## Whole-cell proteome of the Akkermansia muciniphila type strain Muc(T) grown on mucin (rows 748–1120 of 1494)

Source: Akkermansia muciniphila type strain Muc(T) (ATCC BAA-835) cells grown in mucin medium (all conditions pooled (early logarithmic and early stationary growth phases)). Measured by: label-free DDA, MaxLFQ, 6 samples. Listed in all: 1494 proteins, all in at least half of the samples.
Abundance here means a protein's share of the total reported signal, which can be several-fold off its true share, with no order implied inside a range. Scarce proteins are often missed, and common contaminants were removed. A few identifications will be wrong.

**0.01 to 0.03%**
- Amuc_0003 – ABC transporter related
- Amuc_0006 – DUF4340 domain-containing protein
- Amuc_0009 – Bifunctional chorismate mutase/prephenate dehydratase
- Amuc_0010 – Alpha-L-fucosidase
- Amuc_0018 – Xylose isomerase
- Amuc_0019 – Peptidase M28 domain-containing protein
- Amuc_0027 – Replication-associated recombination protein A
- Amuc_0055 – ABC transporter related
- Amuc_0068 – 2-C-methyl-D-erythritol 4-phosphate cytidylyltransferase
- Amuc_0071 – Universal stress protein
- Amuc_0072 – Metallophosphoesterase
- Amuc_0074 – Lipoprotein
- Amuc_0078 – Serine/threonine protein kinase
- Amuc_0080 – non-specific serine/threonine protein kinase
- Amuc_0102 – Efflux transporter, RND family, MFP subunit
- Amuc_0105 – RND efflux system, outer membrane lipoprotein, NodT family
- Amuc_0106 – Beta-lactamase
- Amuc_0119 – PDZ domain-containing protein
- Amuc_0124 – Sialate O-acetylesterase domain-containing protein
- Amuc_0128 – DNA topoisomerase (ATP-hydrolyzing)
- Amuc_0149 – Metallophosphoesterase
- Amuc_0161 – Mammalian cell entry related domain protein
- Amuc_0167 – PpiC-type peptidyl-prolyl cis-trans isomerase
- Amuc_0168 – O-antigen ligase-related domain-containing protein
- Amuc_0175 – PDZ/DHR/GLGF domain protein
- Amuc_0182 – ABC transporter permease
- Amuc_0183 – Beta-lactamase
- Amuc_0202 – Oxaloacetate decarboxylase gamma chain
- Amuc_0209 – dTDP-glucose 4,6-dehydratase
- Amuc_0219 – Efflux transporter, RND family, MFP subunit
- Amuc_0223 – hydroxymethylpyrimidine kinase
- Amuc_0254 – Xylose isomerase domain protein TIM barrel
- Amuc_0264 – Metal dependent phosphohydrolase
- Amuc_0278 – NUDIX hydrolase
- Amuc_0299 – Uncharacterized protein
- Amuc_0310 – Thioesterase superfamily protein
- Amuc_0328 – Rad50/SbcC-type AAA domain-containing protein
- Amuc_0332 – Uncharacterized protein
- Amuc_0340 – CMP/dCMP deaminase zinc-binding
- Amuc_0370 – Uncharacterized protein
- Amuc_0378 – Redoxin domain protein
- Amuc_0391 – Peptidase M23
- Amuc_0396 – Type I phosphodiesterase/nucleotide pyrophosphatase
- Amuc_0441 – Nucleoside-diphosphate sugar epimerase
- Amuc_0466 – TPR repeat-containing protein
- Amuc_0470 – cysteine desulfurase
- Amuc_0473 – Aspartyl protease
- Amuc_0489 – SufBD protein
- Amuc_0491 – Sulfatase
- Amuc_0501 – TDP-4-keto-6-deoxy-D-glucose transaminase
- Amuc_0504 – DUF5069 domain-containing protein
- Amuc_0509 – F0F1-type ATP synthase delta subunit-like protein
- Amuc_0515 – ErfK/YbiS/YcfS/YnhG family protein
- Amuc_0527 – Serine acetyltransferase
- Amuc_0561 – Sun protein
- Amuc_0568 – Thioesterase superfamily protein
- Amuc_0571 – MazG family protein
- Amuc_0573 – 3'-5' exonuclease
- Amuc_0664 – N-acetylmuramoyl-L-alanine amidase
- Amuc_0679 – ABC transporter related
- Amuc_0680 – Haloacid dehalogenase-like hydrolase
- Amuc_0684 – Transcriptional regulator, HxlR family
- Amuc_0687 – Outer membrane autotransporter barrel domain protein
- Amuc_0697 – Beta-glucanase
- Amuc_0718 – phosphoglycolate phosphatase
- Amuc_0725 – Methylated-DNA--protein-cysteine methyltransferase
- Amuc_0726 – FHA domain containing protein
- Amuc_0758 – Uncharacterized protein
- Amuc_0807 – TrkA-N domain protein
- Amuc_0808 – RNA helicase
- Amuc_0811 – DNA polymerase III, delta subunit
- Amuc_0826 – Uncharacterized protein
- Amuc_0856 – YidE/YbjL duplication
- Amuc_0870 – Alkaline phosphatase
- Amuc_0909 – 3'-phosphate/5'-hydroxy nucleic acid ligase
- Amuc_0910 – Transcriptional regulator, LysR family
- Amuc_0919 – Chromosome partition protein Smc
- Amuc_0937 – Metal dependent phosphohydrolase
- Amuc_0959 – dITP/XTP pyrophosphatase
- Amuc_0977 – LysM domain-containing protein
- Amuc_1022 – Lipolytic protein G-D-S-L family
- Amuc_1034 – Uncharacterized protein
- Amuc_1047 – Preprotein translocase, SecE subunit
- Amuc_1055 – Methylenetetrahydrofolate reductase
- Amuc_1059 – Acriflavin resistance protein
- Amuc_1063 – Ankyrin
- Amuc_1072 – UDP-galactopyranose mutase
- Amuc_1076 – Glycosyltransferase-like protein
- Amuc_1094 – ROK family protein
- Amuc_1110 – Two component transcriptional regulator, winged helix family
- Amuc_1119 – Peptidase M43 pregnancy-associated plasma-A domain-containing protein
- Amuc_1168 – ABC transporter related
- Amuc_1175 – Band 7 protein
- Amuc_1176 – TIGR01777 family protein
- Amuc_1188 – Uncharacterized protein
- Amuc_1191 – Putative pre-16S rRNA nuclease
- Amuc_1204 – Magnesium transport protein CorA
- Amuc_1227 – Nucleoid-associated protein Amuc_1227
- Amuc_1241 – Glycosyl transferase family 51
- Amuc_1252 – Glutamine synthetase catalytic region
- Amuc_1261 – Putative glucose-6-phosphate 1-epimerase
- Amuc_1267 – Uncharacterized protein
- Amuc_1290 – Formylglycine-generating enzyme family protein
- Amuc_1368 – Helix-turn-helix domain-containing protein
- Amuc_1385 – Uncharacterized protein
- Amuc_1426 – Uncharacterized protein
- Amuc_1457 – Phosphoribosylformimino-5-aminoimidazole carboxamide ribotide isomerase
- Amuc_1462 – phosphoglycolate phosphatase
- Amuc_1464 – Squalene/phytoene synthase
- Amuc_1485 – Uncharacterized protein
- Amuc_1487 – Aminotransferase class I and II
- Amuc_1490 – TrkA-C domain protein
- Amuc_1493 – DUF5666 domain-containing protein
- Amuc_1517 – RNA polymerase, sigma-24 subunit, ECF subfamily
- Amuc_1522 – Type III restriction protein res subunit
- Amuc_1571 – Peptidase M22 glycoprotease
- Amuc_1575 – DEAD/DEAH box helicase domain protein
- Amuc_1579 – DUF4038 domain-containing protein
- Amuc_1593 – Fibronectin type-III domain-containing protein
- Amuc_1618 – Riboflavin synthase
- Amuc_1633 – Helicase ATP-dependent domain protein
- Amuc_1634 – Phosphate transporter
- Amuc_1635 – Thioredoxin domain-containing protein
- Amuc_1655 – Sulfatase
- Amuc_1667 – Glycoside hydrolase family 2 sugar binding
- Amuc_1673 – Regulatory protein GntR HTH
- Amuc_1688 – Amidohydrolase
- Amuc_1689 – Dihydrolipoyl dehydrogenase
- Amuc_1690 – Nucleotidyltransferase substrate binding protein, HI0074 family
- Amuc_1697 – protein-tyrosine-phosphatase
- Amuc_1716 – Tetratricopeptide TPR_2 repeat protein
- Amuc_1720 – AMP-dependent synthetase and ligase
- Amuc_1728 – Two component transcriptional regulator, winged helix family
- Amuc_1731 – Uncharacterized protein
- Amuc_1752 – PEGA domain-containing protein
- Amuc_1755 – Sulfatase
- Amuc_1756 – Phosphoenolpyruvate-protein phosphotransferase
- Amuc_1760 – ABC transporter related
- Amuc_1773 – DUF218 domain-containing protein
- Amuc_1778 – von Willebrand factor type A
- Amuc_1779 – DUF4381 domain-containing protein
- Amuc_1786 – DUF3592 domain-containing protein
- Amuc_1806 – Carboxymuconolactone decarboxylase
- Amuc_1825 – Hemolysin A
- Amuc_1838 – Metal-sensitive transcriptional repressor
- Amuc_1851 – Oligopeptide/dipeptide ABC transporter, ATPase subunit
- Amuc_1852 – Oligopeptide/dipeptide ABC transporter, ATPase subunit
- Amuc_1853 – Extracellular solute-binding protein family 5
- Amuc_1883 – Beta-lactamase domain protein
- Amuc_1904 – DUF4398 domain-containing protein
- Amuc_1936 – Uncharacterized protein
- Amuc_1940 – YbjN domain-containing protein
- Amuc_1944 – 6-phosphogluconate dehydrogenase NAD-binding
- Amuc_1961 – Methionine synthase
- Amuc_1967 – Thioredoxin domain
- Amuc_1969 – Uncharacterized protein
- Amuc_1988 – Uncharacterized protein
- Amuc_2010 – HNH Cas9-type domain-containing protein
- Amuc_2021 – NUDIX hydrolase
- Amuc_2030 – Transporter, hydrophobe/amphiphile efflux-1 (HAE1) family
- Amuc_2049 – Chloride channel core
- Amuc_2108 – Glycoside hydrolase family 16
- Amuc_2122 – Glycosyl transferase family 51
- Amuc_2147 – DUF3313 domain-containing protein
- Amuc_2155 – Uncharacterized protein
- Amuc_2173 – Redoxin domain protein
- atpC – ATP synthase epsilon chain
- atpG – ATP synthase gamma chain
- coaD – Phosphopantetheine adenylyltransferase
- cobT – Nicotinate-nucleotide--dimethylbenzimidazole phosphoribosyltransferase
- der – GTPase Der
- dxs – 1-deoxy-D-xylulose-5-phosphate synthase
- fcl – GDP-L-fucose synthase
- fmt – Methionyl-tRNA formyltransferase
- glaA – Alpha-1,3-galactosidase A
- gmhA – Phosphoheptose isomerase
- hemL – Glutamate-1-semialdehyde 2,1-aminomutase
- hprK – HPr kinase/phosphorylase
- kdpB – Potassium-transporting ATPase ATP-binding subunit
- lipA – Lipoyl synthase
- menG – Demethylmenaquinone methyltransferase
- metXA – Homoserine O-acetyltransferase
- murF – UDP-N-acetylmuramoyl-tripeptide--D-alanyl-D-alanine ligase
- mutS – DNA mismatch repair protein MutS
- nadE – Glutamine-dependent NAD(+) synthetase
- polA – DNA polymerase I
- purE – N5-carboxyaminoimidazole ribonucleotide mutase
- pyrC – Dihydroorotase
- queA – S-adenosylmethionine:tRNA ribosyltransferase-isomerase
- queC – 7-cyano-7-deazaguanine synthase
- rbfA – Ribosome-binding factor A
- ribH – 6,7-dimethyl-8-ribityllumazine synthase
- secY – Protein translocase subunit SecY
- thyA – Thymidylate synthase
- trpF – N-(5'-phosphoribosyl)anthranilate isomerase
- truB – tRNA pseudouridine synthase B
- tsaD – tRNA N6-adenosine threonylcarbamoyltransferase

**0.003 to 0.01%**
- Amuc_0008 – Pseudouridine synthase
- Amuc_0035 – Uncharacterized protein
- Amuc_0053 – Periplasmic solute binding protein
- Amuc_0075 – PfkB domain protein
- Amuc_0090 – Hydroxymethylbilane synthase
- Amuc_0117 – Agmatine deiminase
- Amuc_0118 – Uncharacterized protein
- Amuc_0120 – AI-2E family transporter
- Amuc_0134 – Peptidase M28
- Amuc_0135 – Conserved hypothetical membrane protein
- Amuc_0136 – VWFA domain-containing protein
- Amuc_0145 – 4-phytase
- Amuc_0173 – Uncharacterized protein
- Amuc_0177 – peptidoglycan glycosyltransferase
- Amuc_0178 – DNA recombination protein RmuC
- Amuc_0179 – phosphoglycolate phosphatase
- Amuc_0187 – Peptidase M28
- Amuc_0199 – TIGR03790 family protein
- Amuc_0220 – Transporter, hydrophobe/amphiphile efflux-1 (HAE1) family
- Amuc_0241 – Sel1 domain protein repeat-containing protein
- Amuc_0252 – GYF domain-containing protein
- Amuc_0253 – Peptidase M23
- Amuc_0284 – Uncharacterized protein
- Amuc_0286 – Biopolymer transporter ExbD
- Amuc_0325 – site-specific DNA-methyltransferase (cytosine-N(4)-specific)
- Amuc_0326 – DUF3883 domain-containing protein
- Amuc_0361 – ABC transporter related
- Amuc_0377 – Transcriptional regulator, TetR family
- Amuc_0380 – HlyC/CorC family transporter
- Amuc_0381 – HlyC/CorC family transporter
- Amuc_0409 – Putative substrate-binding protein of aliphatic sulfonate ABC transporter
- Amuc_0428 – PEP-CTERM protein-sorting domain-containing protein
- Amuc_0430 – CinA-like protein
- Amuc_0442 – Glycosyl transferase group 1
- Amuc_0460 – Uncharacterized protein
- Amuc_0461 – PDZ/DHR/GLGF domain protein
- Amuc_0465 – Peptidase M23
- Amuc_0469 – GCN5-related N-acetyltransferase
- Amuc_0471 – Phosphopantothenate--cysteine ligase
- Amuc_0475 – Methyltransferase
- Amuc_0517 – Raffinose synthase
- Amuc_0542 – Siroheme decarboxylase
- Amuc_0552 – indole-3-glycerol-phosphate synthase
- Amuc_0556 – Regulatory protein, FmdB family
- Amuc_0589 – Serine/threonine protein kinase
- Amuc_0597 – Flavin reductase like domain-containing protein
- Amuc_0607 – Endonuclease/exonuclease/phosphatase
- Amuc_0609 – Lipopolysaccharide-assembly
- Amuc_0628 – HNH endonuclease
- Amuc_0648 – Beta-lactamase domain protein
- Amuc_0652 – Peptidoglycan glycosyltransferase
- Amuc_0671 – 3-dehydroquinate synthase
- Amuc_0690 – Peptidase C39-like domain-containing protein
- Amuc_0695 – Squalene cyclase C-terminal domain-containing protein
- Amuc_0715 – Uncharacterized protein
- Amuc_0755 – Glycosyl transferase family 9
- Amuc_0760 – Fucosyltransferase C-terminal domain-containing protein
- Amuc_0762 – Fucosyltransferase C-terminal domain-containing protein
- Amuc_0775 – Thioesterase superfamily protein
- Amuc_0792 – Radical SAM domain protein
- Amuc_0822 – TatD-related deoxyribonuclease
- Amuc_0837 – Sialate O-acetylesterase domain-containing protein
- Amuc_0873 – Amino acid-binding ACT
- Amuc_0878 – Beta-lactamase domain protein
- Amuc_0884 – DUF1009 domain-containing protein
- Amuc_0889 – Efflux transporter, RND family, MFP subunit
- Amuc_0894 – Peptidase membrane zinc metallopeptidase putative
- Amuc_0901 – Uncharacterized protein
- Amuc_0908 – Peptidase M60 domain-containing protein
- Amuc_0914 – Cupin 2 conserved barrel domain protein
- Amuc_0917 – Peptidase U32
- Amuc_0953 – Sulfatase
- Amuc_0963 – ABC transporter related
- Amuc_0971 – DNA 3'-5' helicase
- Amuc_0986 – Succinate dehydrogenase (Or fumarate reductase) cytochrome b subunit, b558 family
- Amuc_0987 – Uncharacterized protein
- Amuc_1039 – Outer membrane autotransporter barrel domain protein
- Amuc_1081 – Calcineurin-like phosphoesterase domain-containing protein
- Amuc_1088 – Ferrous iron transport protein B
- Amuc_1114 – Outer membrane autotransporter barrel domain protein
- Amuc_1116 – Type-4 uracil-DNA glycosylase
- Amuc_1117 – Biotin and thiamin synthesis associated
- Amuc_1118 – Sulfatase
- Amuc_1143 – YD repeat protein
- Amuc_1170 – ATPase associated with various cellular activities AAA_3
- Amuc_1182 – Sulfatase
- Amuc_1216 – Oxidoreductase domain protein
- Amuc_1268 – L-serine dehydratase
- Amuc_1274 – Uncharacterized protein
- Amuc_1291 – Putative surface layer protein, with cytochrome c domain
- Amuc_1296 – ABC transporter related
- Amuc_1320 – MscS Mechanosensitive ion channel
- Amuc_1322 – Sodium:neurotransmitter symporter
- Amuc_1343 – DUF5117 domain-containing protein
- Amuc_1394 – Uncharacterized protein
- Amuc_1420 – Glycoside hydrolase family 97 protein
- Amuc_1421 – non-specific serine/threonine protein kinase
- Amuc_1423 – SLA1 homology domain-containing protein
- Amuc_1425 – Kelch repeat-containing protein
- Amuc_1437 – CBM6 domain-containing protein
- Amuc_1451 – Ig protease IdeS domain-containing protein
- Amuc_1452 – UvrABC system protein A
- Amuc_1461 – Ribosomal RNA small subunit methyltransferase E
- Amuc_1466 – FAD linked oxidase domain protein
- Amuc_1489 – Guanylate kinase
- Amuc_1510 – Permease YjgP/YjgQ family protein
- Amuc_1512 – OmpA/MotB domain protein
- Amuc_1521 – site-specific DNA-methyltransferase (adenine-specific)
- Amuc_1526 – Lipoate-protein ligase A-like protein
- Amuc_1527 – Aldo/keto reductase
- Amuc_1537 – Outer membrane autotransporter barrel domain protein
- Amuc_1541 – Lipid A biosynthesis acyltransferase
- Amuc_1544 – Lipolytic protein G-D-S-L family
- Amuc_1558 – Zinc metalloprotease
- Amuc_1567 – Methylated-DNA--protein-cysteine methyltransferase
- Amuc_1574 – Putative tRNA (cytidine(34)-2'-O)-methyltransferase
- Amuc_1594 – NCAIR mutase (PurE)-related protein-like protein
- Amuc_1601 – Uncharacterized protein
- Amuc_1619 – Ribosomal L11 methyltransferase
- Amuc_1620 – Outer membrane autotransporter barrel domain protein
- Amuc_1640 – DUF374 domain-containing protein
- Amuc_1661 – Uncharacterized protein
- Amuc_1666 – Beta-galactosidase
- Amuc_1685 – Extracellular solute-binding protein family 5
- Amuc_1692 – Dihydrolipoyllysine-residue succinyltransferase
- Amuc_1764 – YqgE/AlgH family protein
- Amuc_1775 – Aldo/keto reductase
- Amuc_1780 – DUF58 domain-containing protein
- Amuc_1788 – Sulfatase-modifying factor enzyme-like domain-containing protein
- Amuc_1800 – 2,5-didehydrogluconate reductase
- Amuc_1812 – Alpha amylase catalytic region
- Amuc_1828 – Uncharacterized protein
- Amuc_1865 – MotA/TolQ/ExbB proton channel
- Amuc_1915 – site-specific DNA-methyltransferase (adenine-specific)
- Amuc_1943 – Tetratricopeptide TPR_2 repeat protein
- Amuc_1985 – MFS transporter
- Amuc_1989 – LamG domain-containing protein
- Amuc_2012 – Transcriptional regulator, BadM/Rrf2 family
- Amuc_2017 – Uncharacterized phage-associated protein-like protein
- Amuc_2031 – Dihydrofolate reductase
- Amuc_2033 – Cardiolipin synthase
- Amuc_2043 – RND efflux system, outer membrane lipoprotein, NodT family
- Amuc_2052 – Lipid-A-disaccharide synthase
- Amuc_2101 – RbsD or FucU transport
- Amuc_2102 – cysteine-S-conjugate beta-lyase
- Amuc_2130 – Cytochrome B561
- Amuc_2131 – Hydrogenase maturation protease
- Amuc_2153 – Uncharacterized protein
- Amuc_2159 – D-ribose pyranase
- Amuc_2164 – chitinase
- Amuc_2174 – TfoX domain protein
- Amuc_2178 – Amino-acid N-acetyltransferase
- bioD – ATP-dependent dethiobiotin synthetase BioD
- coaX – Type III pantothenate kinase
- dacA – Diadenylate cyclase
- folE2 – GTP cyclohydrolase FolE2
- larC – Pyridinium-3,5-bisthiocarboxylic acid mononucleotide nickel insertion protein
- lspA – Lipoprotein signal peptidase
- menD – 2-succinyl-5-enolpyruvyl-6-hydroxy-3-cyclohexene-1-carboxylate synthase
- mnmA – tRNA-specific 2-thiouridylase MnmA
- pepT – Peptidase T
- prmC – Release factor glutamine methyltransferase
- proA – Gamma-glutamyl phosphate reductase
- proB – Glutamate 5-kinase
- proC – Pyrroline-5-carboxylate reductase
- recR – Recombination protein RecR
- rlmN – Probable dual-specificity RNA methyltransferase RlmN
- rnc – Ribonuclease 3
- rnhB – Ribonuclease HII
- rpmH – Large ribosomal subunit protein bL34
- rsgA – Small ribosomal subunit biogenesis GTPase RsgA
- tatC – Sec-independent protein translocase protein TatC
- tgt – Queuine tRNA-ribosyltransferase
- uppP – Undecaprenyl-diphosphatase
- uvrB – UvrABC system protein B
- xseB – Exodeoxyribonuclease 7 small subunit